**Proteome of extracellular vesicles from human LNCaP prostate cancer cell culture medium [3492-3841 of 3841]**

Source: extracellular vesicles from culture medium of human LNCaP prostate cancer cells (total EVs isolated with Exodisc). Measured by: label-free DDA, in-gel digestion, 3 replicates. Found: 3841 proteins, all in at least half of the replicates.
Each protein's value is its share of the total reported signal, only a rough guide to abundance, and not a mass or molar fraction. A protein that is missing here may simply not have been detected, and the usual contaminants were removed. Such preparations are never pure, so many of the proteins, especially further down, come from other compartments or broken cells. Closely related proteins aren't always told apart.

SUPV3L1: 2.2 ppm, seen in 2 of 3, usual location: nucleus and mitochondrion; PIK3CB: 2.2 ppm, seen in 2 of 3, usual location: cytoplasm and nucleus; SEC11C: 2.2 ppm, usual location: endoplasmic reticulum; ELOVL1: 2.2 ppm, seen in 2 of 3, usual location: endoplasmic reticulum; LLGL1: 2.2 ppm, usual location: early endosome membrane and Golgi; RRP7A: 2.2 ppm, seen in 2 of 3, usual location: nucleus and nucleolus; DAD1: 2.2 ppm, seen in 2 of 3, usual location: endoplasmic reticulum; TBL1X: 2.2 ppm, usual location: nucleus; CASP6: 2.2 ppm, usual location: cytoplasm and nucleus; UTP3: 2.2 ppm, seen in 2 of 3, usual location: nucleus and nucleolus; RCOR3: 2.2 ppm, seen in 2 of 3, usual location: nucleus; GATAD2A: 2.2 ppm, seen in 2 of 3, usual location: nucleus and chromosome; POGZ: 2.1 ppm, usual location: nucleus and chromosome; DPYSL3: 2.1 ppm, usual location: cytoplasm and cell projection; OSBPL9: 2.1 ppm, seen in 2 of 3, usual location: late endosome membrane and Golgi; ZPR1: 2.1 ppm, seen in 2 of 3, usual location: nucleus and nucleolus; PRMT7: 2.1 ppm, seen in 2 of 3, usual location: cytoplasm and cytosol; SMAP2: 2.1 ppm, usual location: cytoplasm; NOP53: 2.1 ppm, usual location: nucleus and nucleolus; NFU1: 2.1 ppm, usual location: mitochondrion and cytoplasm; PWP2: 2.1 ppm, usual location: nucleus and nucleolus.
DFFB: 2.1 ppm, seen in 2 of 3, usual location: cytoplasm and nucleus; CYFIP2: 2.1 ppm, seen in 2 of 3, usual location: cytoplasm and nucleus; PRMT3: 2.1 ppm, usual location: cytoplasm and cytosol; FAR1: 2.1 ppm, seen in 2 of 3, usual location: peroxisome; ADSS1: 2.1 ppm, seen in 2 of 3, usual location: cytoplasm; HAS3: 2.1 ppm, seen in 2 of 3, usual location: cell membrane and Golgi; TAOK2: 2.1 ppm, seen in 2 of 3, usual location: cytoplasmic vesicle membrane and cytoplasm; PLP2: 2.1 ppm, usual location: membrane; YTHDC1: 2.1 ppm, usual location: nucleus; ADGRE5: 2 ppm, seen in 2 of 3, usual location: cell membrane and secreted; PIK3CD: 2 ppm, usual location: cytoplasm; CYP2S1: 2 ppm, usual location: endoplasmic reticulum and microsome membrane; DCAKD: 2 ppm; RARS2: 2 ppm, usual location: mitochondrion; APOO: 2 ppm, seen in 2 of 3, usual location: mitochondrion and secreted; TP53I3: 2 ppm; TRIM24: 2 ppm, seen in 2 of 3, usual location: nucleus and cytoplasm; OCIAD2: 2 ppm, usual location: endosome and mitochondrion; MAGEA6: 2 ppm; SERINC1: 2 ppm, seen in 2 of 3, usual location: endoplasmic reticulum; ANKZF1: 2 ppm, seen in 2 of 3, usual location: cytoplasm.
UBA5: 2 ppm, seen in 2 of 3, usual location: cytoplasm and nucleus; ACSS1: 2 ppm, usual location: mitochondrion; PAK1IP1: 2 ppm, usual location: nucleus and nucleolus; DCP1A: 2 ppm, usual location: cytoplasm and p-body; KIF5C: 2 ppm, usual location: cytoplasm and cytoskeleton; ASCC2: 2 ppm, seen in 2 of 3, usual location: nucleus; PIGS: 2 ppm, usual location: endoplasmic reticulum; UPP1: 2 ppm; PARS2: 2 ppm, usual location: mitochondrion; MED23: 2 ppm, usual location: nucleus; SAPCD2: 2 ppm, seen in 2 of 3, usual location: cytoplasm and nucleus; NUMB: 2 ppm, seen in 2 of 3, usual location: cell membrane and endosome membrane; TRIM47: 2 ppm, usual location: cytoplasm and nucleus; WDR37: 1.9 ppm, usual location: cytoplasm and nucleus; KDELR2: 1.9 ppm, usual location: endoplasmic reticulum and Golgi; TPM4: 1.9 ppm, usual location: cytoplasm and cytoskeleton; PKN2: 1.9 ppm, seen in 2 of 3, usual location: cytoplasm and nucleus; ERG28: 1.9 ppm, usual location: endoplasmic reticulum; NANP: 1.9 ppm, seen in 2 of 3; NCEH1: 1.9 ppm, seen in 2 of 3, usual location: cell membrane and microsome; DOP1B: 1.9 ppm, seen in 2 of 3, usual location: early endosome membrane and Golgi.
ZNF148: 1.9 ppm, seen in 2 of 3, usual location: nucleus; TANC1: 1.9 ppm, seen in 2 of 3, usual location: postsynaptic density; RNASEH2C: 1.9 ppm, usual location: nucleus; CBR4: 1.9 ppm, seen in 2 of 3, usual location: mitochondrion; B3GLCT: 1.9 ppm, seen in 2 of 3, usual location: endoplasmic reticulum; QTRT2: 1.9 ppm, seen in 2 of 3, usual location: cytoplasm and mitochondrion; ZFPL1: 1.9 ppm, usual location: Golgi; MRPL46: 1.9 ppm, seen in 2 of 3, usual location: mitochondrion; FGGY: 1.9 ppm, seen in 2 of 3; EXOC1: 1.9 ppm, seen in 2 of 3, usual location: midbody and midbody ring; CHMP7: 1.9 ppm, seen in 2 of 3, usual location: cytoplasm and nucleus; LRRC41: 1.9 ppm, seen in 2 of 3; ELOA: 1.9 ppm, usual location: nucleus; ENPP5: 1.9 ppm, seen in 2 of 3, usual location: secreted and membrane; MOB2: 1.8 ppm, usual location: nucleus and cytoplasm; TIA1: 1.8 ppm, usual location: nucleus and cytoplasm; MOB4: 1.8 ppm, usual location: cytoplasm and perinuclear region; DDX10: 1.8 ppm, seen in 2 of 3, usual location: cytoplasm and nucleus; ECSIT: 1.8 ppm, usual location: cytoplasm and nucleus; PNN: 1.8 ppm, usual location: nucleus and cell junction; OSGEPL1: 1.8 ppm, seen in 2 of 3, usual location: mitochondrion.
GRN: 1.8 ppm, seen in 2 of 3, usual location: secreted and lysosome; XAB2: 1.8 ppm, seen in 2 of 3, usual location: nucleus; PAPSS2: 1.8 ppm; MRM1: 1.8 ppm, seen in 2 of 3, usual location: mitochondrion; TRMT1L: 1.8 ppm, seen in 2 of 3, usual location: nucleus and nucleolus; CXorf38: 1.8 ppm, seen in 2 of 3; HARS2: 1.8 ppm, usual location: mitochondrion; ARFGAP2: 1.8 ppm, usual location: cytoplasm and Golgi; TMEM131: 1.8 ppm, seen in 2 of 3, usual location: membrane; SDAD1: 1.8 ppm, seen in 2 of 3, usual location: nucleus and nucleolus; PAAF1: 1.8 ppm; CPPED1: 1.8 ppm, seen in 2 of 3, usual location: cytoplasm; PEX16: 1.8 ppm, usual location: peroxisome; EMC10: 1.8 ppm, seen in 2 of 3, usual location: endoplasmic reticulum and secreted; MMGT1: 1.8 ppm, seen in 2 of 3, usual location: endoplasmic reticulum and Golgi; GNE: 1.7 ppm, usual location: cytoplasm and cytosol; RAD23A: 1.7 ppm, usual location: nucleus; GINS3: 1.7 ppm, usual location: nucleus and chromosome; TRIM33: 1.7 ppm, seen in 2 of 3, usual location: nucleus; SELENOI: 1.7 ppm, usual location: endoplasmic reticulum; HNRNPH2: 1.7 ppm, usual location: nucleus and nucleoplasm.
NUFIP2: 1.7 ppm, seen in 2 of 3, usual location: nucleus and cytoplasm; HPS6: 1.7 ppm, seen in 2 of 3, usual location: microsome membrane and cytoplasm; PDLIM1: 1.7 ppm, seen in 2 of 3, usual location: cytoplasm and cytoskeleton; BICD2: 1.7 ppm, seen in 2 of 3, usual location: Golgi and cytoplasm; RNF14: 1.7 ppm, usual location: cytoplasm and nucleus; CLCN7: 1.7 ppm, seen in 2 of 3, usual location: lysosome; NIFK: 1.7 ppm, usual location: nucleus and nucleolus; SSU72: 1.7 ppm, seen in 2 of 3, usual location: nucleus and cytoplasm; LOXL2: 1.7 ppm, usual location: secreted and extracellular space; SLC7A1: 1.7 ppm, seen in 2 of 3, usual location: cell membrane; COMMD4: 1.7 ppm, seen in 2 of 3, usual location: cytoplasm and nucleus; ACSF3: 1.7 ppm, seen in 2 of 3, usual location: mitochondrion; GUF1: 1.7 ppm, usual location: mitochondrion; EXOC5: 1.7 ppm, seen in 2 of 3, usual location: cytoplasm and midbody; SHCBP1: 1.7 ppm, usual location: midbody and cytoplasm; RNASET2: 1.7 ppm, seen in 2 of 3, usual location: secreted and lysosome; TAF5: 1.7 ppm, seen in 2 of 3, usual location: nucleus; CCDC6: 1.7 ppm, seen in 2 of 3, usual location: cytoplasm and cytoskeleton; CYP27A1: 1.7 ppm, seen in 2 of 3, usual location: mitochondrion; KNOP1: 1.7 ppm, seen in 2 of 3, usual location: nucleus and nucleolus; IFIT5: 1.7 ppm, seen in 2 of 3, usual location: cell projection and ruffle membrane.
TMED3: 1.7 ppm, usual location: endoplasmic reticulum and Golgi; POM121: 1.7 ppm, seen in 2 of 3, usual location: nucleus and nuclear pore complex; QRSL1: 1.7 ppm, seen in 2 of 3, usual location: mitochondrion; EPHB2: 1.6 ppm, usual location: cell membrane and cell projection; SMC6: 1.6 ppm, usual location: nucleus and chromosome; SH3GLB1: 1.6 ppm, usual location: cytoplasm and Golgi; MYO18A: 1.6 ppm, seen in 2 of 3, usual location: Golgi and cytoplasm; PSMD9: 1.6 ppm, seen in 2 of 3; PVR: 1.6 ppm, seen in 2 of 3, usual location: cell membrane and secreted; ABHD5: 1.6 ppm, seen in 2 of 3, usual location: cytoplasm and lipid droplet; WIZ: 1.6 ppm, seen in 2 of 3, usual location: nucleus; METTL16: 1.6 ppm, usual location: nucleus and cytoplasm; DHX38: 1.6 ppm, seen in 2 of 3, usual location: nucleus; CD59: 1.6 ppm, usual location: cell membrane and secreted; EHMT1: 1.6 ppm, usual location: nucleus and chromosome; TRAPPC11: 1.6 ppm, seen in 2 of 3, usual location: Golgi; ASL: 1.6 ppm, seen in 2 of 3; NOC4L: 1.6 ppm, usual location: nucleus and nucleolus; PCDHGC3: 1.6 ppm, seen in 2 of 3, usual location: cell membrane; APH1A: 1.6 ppm, seen in 2 of 3, usual location: endoplasmic reticulum and Golgi; TTC1: 1.6 ppm, seen in 2 of 3.
MTFP1: 1.6 ppm, seen in 2 of 3, usual location: mitochondrion; BAIAP2L1: 1.6 ppm, seen in 2 of 3, usual location: cytoplasm and cytoskeleton; DGAT1: 1.6 ppm, usual location: endoplasmic reticulum; MRPL14: 1.6 ppm, seen in 2 of 3, usual location: mitochondrion; HSF1: 1.6 ppm, seen in 2 of 3, usual location: nucleus and cytoplasm; UBLCP1: 1.5 ppm, usual location: nucleus; VTI1B: 1.5 ppm, usual location: early endosome membrane and late endosome membrane; MTIF2: 1.5 ppm, seen in 2 of 3, usual location: mitochondrion; ARHGDIB: 1.5 ppm, seen in 2 of 3, usual location: cytoplasm and cytosol; PGPEP1: 1.5 ppm, usual location: cytoplasm; CMTR1: 1.5 ppm, usual location: nucleus; URB2: 1.5 ppm, usual location: nucleus and nucleolus; BCKDK: 1.5 ppm, usual location: mitochondrion; TOR1A: 1.5 ppm, seen in 2 of 3, usual location: endoplasmic reticulum and nucleus; PPFIBP1: 1.5 ppm, usual location: cytoplasm and cell cortex; EMC4: 1.5 ppm, seen in 2 of 3, usual location: endoplasmic reticulum; AMPD3: 1.4 ppm; NDC80: 1.4 ppm, seen in 2 of 3, usual location: nucleus and chromosome; LPCAT4: 1.4 ppm, seen in 2 of 3, usual location: endoplasmic reticulum; DNAJB12: 1.4 ppm, seen in 2 of 3, usual location: endoplasmic reticulum and nucleus; CRABP2: 1.4 ppm, usual location: cytoplasm and endoplasmic reticulum.
MICAL2: 1.4 ppm, usual location: nucleus and cytoplasm; NDUFB4: 1.4 ppm, seen in 2 of 3, usual location: mitochondrion; SGSM3: 1.4 ppm, seen in 2 of 3, usual location: cytoplasm; KATNB1: 1.4 ppm, seen in 2 of 3, usual location: cytoplasm and cytoskeleton; SUN1: 1.4 ppm, seen in 2 of 3, usual location: nucleus; GRAMD1B: 1.4 ppm, seen in 2 of 3, usual location: endoplasmic reticulum and cell membrane; VKORC1L1: 1.4 ppm, seen in 2 of 3, usual location: endoplasmic reticulum; SLC4A1AP: 1.4 ppm, seen in 2 of 3, usual location: nucleus and cytoplasm; ATP5MF: 1.4 ppm, seen in 2 of 3, usual location: mitochondrion; CFAP298: 1.4 ppm, usual location: cytoplasm and cytoskeleton; DNMBP: 1.4 ppm, seen in 2 of 3, usual location: cytoplasm and Golgi; LTN1: 1.4 ppm, seen in 2 of 3, usual location: cytoplasm and cytosol; STBD1: 1.3 ppm, seen in 2 of 3, usual location: preautophagosomal structure membrane and endoplasmic reticulum; USP22: 1.3 ppm, usual location: nucleus and cytoplasm; TPBG: 1.3 ppm, usual location: cell membrane; LZTFL1: 1.3 ppm, seen in 2 of 3, usual location: cytoplasm; ALKBH5: 1.3 ppm, seen in 2 of 3, usual location: nucleus; PHIP: 1.3 ppm, seen in 2 of 3, usual location: nucleus; SLC1A4: 1.3 ppm, seen in 2 of 3, usual location: membrane and melanosome; DCAF8: 1.3 ppm, seen in 2 of 3, usual location: nucleus and cytoplasm; ARMC6: 1.3 ppm, seen in 2 of 3.
ACAP2: 1.3 ppm, usual location: cell membrane and endosome membrane; SMARCAD1: 1.3 ppm, usual location: nucleus and chromosome; ITGB3: 1.3 ppm, seen in 2 of 3, usual location: cell membrane and cell projection; PICK1: 1.3 ppm, usual location: cytoplasm and perinuclear region; ATP11C: 1.3 ppm, seen in 2 of 3, usual location: cell membrane and endoplasmic reticulum; HSPA14: 1.3 ppm, usual location: cytoplasm and cytosol; MPHOSPH10: 1.3 ppm, seen in 2 of 3, usual location: nucleus and nucleolus; LNPK: 1.3 ppm, usual location: endoplasmic reticulum; ALG2: 1.3 ppm, seen in 2 of 3, usual location: endoplasmic reticulum; SENP3: 1.3 ppm, seen in 2 of 3, usual location: nucleus and nucleolus; ACAD10: 1.3 ppm, seen in 2 of 3; GPRASP2: 1.3 ppm, seen in 2 of 3; TRABD: 1.3 ppm, seen in 2 of 3; URB1: 1.3 ppm, seen in 2 of 3, usual location: nucleus and nucleolus; ERCC3: 1.2 ppm, usual location: nucleus; PDE6D: 1.2 ppm, seen in 2 of 3, usual location: cytoplasm and cytosol; FBXO21: 1.2 ppm; MGLL: 1.2 ppm, seen in 2 of 3, usual location: cytoplasm and cytosol; WDR70: 1.2 ppm; NDUFS8: 1.2 ppm, seen in 2 of 3, usual location: mitochondrion; TAMM41: 1.2 ppm, seen in 2 of 3, usual location: mitochondrion.
GOSR1: 1.2 ppm, seen in 2 of 3, usual location: Golgi; TRAPPC12: 1.2 ppm, seen in 2 of 3, usual location: endoplasmic reticulum and nucleus; LMBRD2: 1.2 ppm, seen in 2 of 3, usual location: cell membrane; DERL1: 1.2 ppm, seen in 2 of 3, usual location: endoplasmic reticulum; RAB12: 1.2 ppm, seen in 2 of 3, usual location: recycling endosome membrane and lysosome; FRYL: 1.2 ppm, seen in 2 of 3; YOD1: 1.2 ppm, seen in 2 of 3, usual location: cytoplasm; ALDH3A1: 1.2 ppm, seen in 2 of 3, usual location: cytoplasm; SPATS2: 1.2 ppm, usual location: cytoplasm; THBS4: 1.2 ppm, seen in 2 of 3, usual location: endoplasmic reticulum and sarcoplasmic reticulum; FAM120C: 1.2 ppm, seen in 2 of 3; KIF21A: 1.2 ppm, usual location: cytoplasm and cytoskeleton; TIMM23: 1.2 ppm, seen in 2 of 3, usual location: mitochondrion; NSMCE3: 1.1 ppm, seen in 2 of 3, usual location: cytoplasm and nucleus; PPFIA2: 1.1 ppm, seen in 2 of 3, usual location: cytoplasm and cell surface; MTMR1: 1.1 ppm, seen in 2 of 3, usual location: cell membrane and cytoplasm; ALG9: 1.1 ppm, seen in 2 of 3, usual location: endoplasmic reticulum; STRN4: 1.1 ppm, seen in 2 of 3, usual location: cytoplasm; SPAG5: 1.1 ppm, seen in 2 of 3, usual location: cytoplasm and cytoskeleton; ATE1: 1.1 ppm, seen in 2 of 3, usual location: nucleus and cytoplasm; HSD17B7: 1.1 ppm, seen in 2 of 3, usual location: endoplasmic reticulum.
TGOLN2: 1.1 ppm, seen in 2 of 3, usual location: cell membrane and Golgi; NUDT3: 1.1 ppm, usual location: cytoplasm and nucleus; TMEM41B: 1.1 ppm, seen in 2 of 3, usual location: endoplasmic reticulum and endomembrane system; GADD45GIP1: 1.1 ppm, seen in 2 of 3, usual location: mitochondrion and nucleus; MICU1: 1.1 ppm, usual location: mitochondrion; NAA30: 1.1 ppm, seen in 2 of 3, usual location: cytoplasm and nucleus; DLG5: 1.1 ppm, seen in 2 of 3, usual location: cell junction and cell membrane; RXRB: 1.1 ppm, usual location: nucleus and cytoplasm; TMEM201: 1 ppm, seen in 2 of 3, usual location: nucleus and cytoplasm; RIOX1: 1 ppm, seen in 2 of 3, usual location: nucleus and nucleolus; FABP4: 1 ppm, seen in 2 of 3, usual location: cytoplasm and nucleus; RAB2B: 1 ppm, seen in 2 of 3, usual location: cell membrane and endoplasmic reticulum; PPIL3: 1 ppm, seen in 2 of 3; NUP188: 1 ppm, seen in 2 of 3, usual location: nucleus and nuclear pore complex; PFDN1: 1 ppm, seen in 2 of 3; ILK: 0.99 ppm, seen in 2 of 3, usual location: cell junction and focal adhesion; RTF2: 0.99 ppm, seen in 2 of 3, usual location: chromosome; RINT1: 0.99 ppm, seen in 2 of 3, usual location: cytoplasm and endoplasmic reticulum; KDM6A: 0.99 ppm, seen in 2 of 3, usual location: nucleus; KCT2: 0.98 ppm, seen in 2 of 3, usual location: membrane; SF3A2: 0.98 ppm, seen in 2 of 3, usual location: nucleus.
YES1: 0.98 ppm, seen in 2 of 3, usual location: cell membrane and cytoplasm; GDPD1: 0.97 ppm, seen in 2 of 3, usual location: cytoplasm and membrane; TMSB4X: 0.96 ppm, seen in 2 of 3, usual location: cytoplasm and cytoskeleton; RPS4Y1: 0.94 ppm, seen in 2 of 3; LRRC1: 0.94 ppm, usual location: cytoplasm and membrane; EP300: 0.94 ppm, seen in 2 of 3, usual location: cytoplasm and nucleus; ME3: 0.93 ppm, usual location: mitochondrion; ACSF2: 0.93 ppm, seen in 2 of 3, usual location: mitochondrion; ERAP2: 0.93 ppm, seen in 2 of 3, usual location: endoplasmic reticulum; MRPL23: 0.93 ppm, seen in 2 of 3, usual location: mitochondrion; YME1L1: 0.93 ppm, seen in 2 of 3, usual location: mitochondrion; ECD: 0.92 ppm, seen in 2 of 3, usual location: cytoplasm and nucleus; PHC3: 0.92 ppm, seen in 2 of 3, usual location: nucleus; THTPA: 0.91 ppm, seen in 2 of 3, usual location: cytoplasm; EML3: 0.91 ppm, seen in 2 of 3, usual location: cytoplasm and cytoskeleton; NDUFB5: 0.9 ppm, seen in 2 of 3, usual location: mitochondrion; IK: 0.88 ppm, seen in 2 of 3, usual location: nucleus and nucleoplasm; TRMT5: 0.88 ppm, seen in 2 of 3, usual location: mitochondrion and nucleus; LPIN1: 0.87 ppm, seen in 2 of 3, usual location: cytoplasm and cytosol; PATJ: 0.87 ppm, seen in 2 of 3, usual location: cell junction and tight junction; LSM14B: 0.87 ppm, usual location: cytoplasm and cytoplasmic ribonucleoprotein granule.
TXLNG: 0.86 ppm, seen in 2 of 3, usual location: nucleus and cytoplasm; VANGL1: 0.85 ppm, seen in 2 of 3, usual location: cell membrane; IFT80: 0.85 ppm, seen in 2 of 3, usual location: cytoplasm and cytoskeleton; AFDN: 0.84 ppm, seen in 2 of 3, usual location: cell junction and adherens junction; DHX40: 0.84 ppm, seen in 2 of 3; RIOX2: 0.83 ppm, seen in 2 of 3, usual location: nucleus and nucleolus; CDC42BPB: 0.83 ppm, usual location: cytoplasm and cell membrane; DIPK2A: 0.83 ppm, seen in 2 of 3, usual location: cytoplasmic vesicle and copi-coated vesicle; IKBIP: 0.83 ppm, seen in 2 of 3, usual location: endoplasmic reticulum; CYP20A1: 0.81 ppm, seen in 2 of 3, usual location: membrane; CLEC11A: 0.81 ppm, seen in 2 of 3, usual location: cytoplasm and secreted; SPECC1L: 0.81 ppm, seen in 2 of 3, usual location: cytoplasm and cytoskeleton; CMIP: 0.8 ppm, seen in 2 of 3, usual location: nucleus and cytoplasm; DPF2: 0.8 ppm, seen in 2 of 3, usual location: nucleus and cytoplasm; EXD2: 0.78 ppm, seen in 2 of 3, usual location: mitochondrion and nucleus; WRAP53: 0.77 ppm, usual location: nucleus and cajal body; MORF4L1: 0.77 ppm, usual location: nucleus; RIDA: 0.77 ppm, seen in 2 of 3, usual location: cytoplasm and nucleus; DIS3L2: 0.76 ppm, seen in 2 of 3, usual location: cytoplasm and p-body; GOLGA5: 0.76 ppm, seen in 2 of 3, usual location: Golgi; PGGT1B: 0.76 ppm, seen in 2 of 3.
DVL2: 0.75 ppm, seen in 2 of 3, usual location: cell membrane and cytoplasm; SMG9: 0.74 ppm; NUP58: 0.74 ppm, usual location: nucleus and nuclear pore complex; GHDC: 0.73 ppm, usual location: endoplasmic reticulum and nucleus; ISG20: 0.71 ppm, seen in 2 of 3, usual location: nucleus and nucleolus; PLS1: 0.71 ppm, seen in 2 of 3, usual location: cytoplasm and cell projection; CRAT: 0.71 ppm, seen in 2 of 3, usual location: endoplasmic reticulum and peroxisome; DUS1L: 0.71 ppm, seen in 2 of 3, usual location: cytoplasm and nucleus; COX5A: 0.69 ppm, seen in 2 of 3, usual location: mitochondrion; ANAPC4: 0.69 ppm, seen in 2 of 3, usual location: nucleus; CARMIL1: 0.69 ppm, usual location: cytoplasm and cytoskeleton; ARMC10: 0.69 ppm, usual location: endoplasmic reticulum and mitochondrion; MARCKS: 0.68 ppm, seen in 2 of 3, usual location: cell membrane and cytoplasm; MRPS26: 0.67 ppm, seen in 2 of 3, usual location: mitochondrion; TBC1D10B: 0.67 ppm, seen in 2 of 3, usual location: cytoplasm and cell membrane; TRIO: 0.65 ppm, seen in 2 of 3, usual location: cytoplasm and cell projection; NDUFB6: 0.64 ppm, usual location: mitochondrion; NDUFB8: 0.63 ppm, seen in 2 of 3, usual location: mitochondrion; PTBP3: 0.62 ppm, seen in 2 of 3; EXT2: 0.62 ppm, seen in 2 of 3, usual location: Golgi and endoplasmic reticulum; BCAP29: 0.62 ppm, usual location: endoplasmic reticulum.
VMA12: 0.61 ppm, usual location: cytoplasmic vesicle and copi-coated vesicle membrane; XXYLT1: 0.6 ppm, seen in 2 of 3, usual location: endoplasmic reticulum; MSTO1: 0.6 ppm, seen in 2 of 3, usual location: mitochondrion and cytoplasm; GTF2F1: 0.59 ppm, seen in 2 of 3, usual location: nucleus; PSEN2: 0.59 ppm, seen in 2 of 3, usual location: endoplasmic reticulum and Golgi; SULF2: 0.57 ppm, seen in 2 of 3, usual location: endoplasmic reticulum and Golgi; CCZ1B: 0.56 ppm, seen in 2 of 3, usual location: lysosome; PRKCI: 0.56 ppm, seen in 2 of 3, usual location: cytoplasm and membrane; PIN1: 0.54 ppm, seen in 2 of 3, usual location: nucleus and cytoplasm; RCOR1: 0.53 ppm, seen in 2 of 3, usual location: nucleus; KIF3A: 0.53 ppm, seen in 2 of 3, usual location: cytoplasm and cytoskeleton; SACS: 0.52 ppm, seen in 2 of 3, usual location: cytoplasm; ZNF598: 0.51 ppm, seen in 2 of 3, usual location: cytoplasm and cytosol; ANAPC5: 0.51 ppm, seen in 2 of 3, usual location: nucleus and cytoplasm; ORMDL3: 0.51 ppm, seen in 2 of 3, usual location: endoplasmic reticulum; MTA3: 0.5 ppm, seen in 2 of 3, usual location: nucleus and cytoplasm; MEAK7: 0.49 ppm, seen in 2 of 3, usual location: membrane and cytoplasm; SQLE: 0.47 ppm, seen in 2 of 3, usual location: microsome membrane and endoplasmic reticulum; RIOK2: 0.46 ppm, seen in 2 of 3, usual location: cytoplasm; PIK3C3: 0.46 ppm, seen in 2 of 3, usual location: midbody and late endosome; UBP1: 0.46 ppm, seen in 2 of 3, usual location: nucleus.
HAUS6: 0.45 ppm, seen in 2 of 3, usual location: cytoplasm and cytoskeleton; ABHD6: 0.45 ppm, seen in 2 of 3, usual location: late endosome membrane and lysosome; FAM210A: 0.42 ppm, seen in 2 of 3, usual location: membrane and mitochondrion; CDC27: 0.42 ppm, seen in 2 of 3, usual location: nucleus and cytoplasm; GATB: 0.41 ppm, seen in 2 of 3, usual location: mitochondrion; SYVN1: 0.4 ppm, seen in 2 of 3, usual location: endoplasmic reticulum; GOLIM4: 0.4 ppm, seen in 2 of 3, usual location: Golgi and endosome membrane; SAMD4A: 0.36 ppm, seen in 2 of 3, usual location: cytoplasm and cell projection; UBR7: 0.34 ppm, seen in 2 of 3; NUDT12: 0.34 ppm, seen in 2 of 3, usual location: cytoplasm and peroxisome; ANAPC1: 0.33 ppm, seen in 2 of 3; PTPN14: 0.24 ppm, seen in 2 of 3, usual location: cytoplasm and cytoskeleton; FANCD2: 0.23 ppm, seen in 2 of 3, usual location: nucleus; SPTBN4: 0.18 ppm, seen in 2 of 3, usual location: cytoplasm and cytoskeleton.